**Mus musculus DNA-binding protein SMUBP-2 (Ighmbp2) [P40694]**

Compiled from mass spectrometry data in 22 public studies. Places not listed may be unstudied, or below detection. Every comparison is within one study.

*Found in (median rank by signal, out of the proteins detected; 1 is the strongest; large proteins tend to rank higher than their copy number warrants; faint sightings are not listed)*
- CD4+ T cells  no. 3200 of 7500 (2 studies, 2300 to 4200)
- naive CD8+ T cells  no. 2800 of 4300 (1 study)
- spinal cord macrophages  no. 4000 of 8400 (1 study)
- pancreas  no. 4000 of 7900 (1 study)
- lymph node T cells  no. 3900 of 7000 (1 study)
- cytotoxic T cells  no. 3900 of 6600 (1 study)
- round spermatids  no. 3600 of 5200 (1 study)
- microglia  no. 4300 of 7400 (1 study)
- blood progenitor cells  no. 4600 of 8300 (1 study)
- lung  no. 5000 of 9700 (1 study)
- neuroblastoma tumor  no. 4600 of 8200 (2 studies, 3700 to 5600)
- CD8+ T cells  no. 4700 of 7200 (2 studies, 4200 to 5200)
- colon epithelial cells  no. 5000 of 7700 (1 study)
- striatum  no. 5600 of 8800 (1 study)
- brain  no. 6100 of 10000 (2 studies, 5900 to 6300)
- somites  no. 5400 of 7800 (1 study)
- glomeruli  no. 6200 of 9700 (1 study)
- hippocampus  no. 5800 of 8400 (1 study)
- liver  no. 6700 of 11000 (1 study)
- kidney  no. 7300 of 11000 (1 study)

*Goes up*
- intestinal epithelial cells isolated from the colon of mice; wild-type Citrobacter rodentium infection vs uninfected: 1.3x (n=2)

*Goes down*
- primary B cells from mouse lymph nodes; activated vs naive: 2.4x (n=3)
- B cells purified from lymph nodes of adult C57BL/6 mice; anti-CD40 (40 h) vs naive: 1.8x (n=3)